== CDH13 Cadherin-13, Sus scrofa ==

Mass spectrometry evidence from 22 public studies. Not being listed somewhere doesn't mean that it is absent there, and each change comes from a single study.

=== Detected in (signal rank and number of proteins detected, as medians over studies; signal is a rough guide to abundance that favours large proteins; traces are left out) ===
- heart: no. 190 of 2400 (1 study)
- skeletal muscle: no. 110 of 780 (1 study)
- breast: no. 200 of 2200 (1 study)
- heart left ventricle: no. 230 of 2400 (2 studies, 160 to 300)
- endometrium: no. 350 of 5100 (1 study)
- fermented sausage (Sus scrofa with Lactococcus lactis): no. 240 of 1900 (1 study)
- cerebrospinal fluid: no. 170 of 740 (1 study)
- longissimus dorsi muscle: no. 520 of 5100 (1 study)
- blood plasma: no. 240 of 1000 (1 study)
- left atrium: no. 530 of 5200 (1 study)
- heart: no. 340 of 1400 (1 study)
- left ventricle: no. 700 of 5000 (1 study)
- right atrium: no. 840 of 5200 (1 study)
- right ventricle: no. 890 of 5000 (1 study)
- granulosa cells: no. 740 of 3100 (1 study)
- vocal fold: no. 600 of 1600 (1 study)
- artery: no. 700 of 2100 (1 study)
- lung: no. 1000 of 4600 (1 study)
- skeletal muscle: no. 840 of 1900 (2 studies, 490 to 1200)
- small intestine submucosa: no. 720 of 1300 (1 study)
- lung lower lobe: no. 1100 of 3200 (1 study)
- cerebral cortex: no. 1700 of 4600 (1 study)
- lung upper lobe: no. 1500 of 2900 (1 study)
- lung: no. 1500 of 2400 (1 study)
- caudate nucleus: no. 2300 of 5100 (1 study)
- pancreas: no. 2700 of 6500 (2 studies, 2000 to 3500)
- anterior pituitary cells: no. 3600 of 6400 (1 study)

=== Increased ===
- 360 days vs 60 days of age [backfat of Ningxiang barrow pigs]: 1.4-fold (n=3)